== Glycine max LOC106796585 (Uncharacterized protein) ==

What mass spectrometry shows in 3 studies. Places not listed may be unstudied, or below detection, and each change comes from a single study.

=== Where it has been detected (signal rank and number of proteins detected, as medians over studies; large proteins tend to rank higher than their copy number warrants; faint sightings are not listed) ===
- radicle  no. 1800 of 3100 (1 study)
- root  no. 2700 of 5500 (1 study)
- leaf  no. 3300 of 7200 (1 study)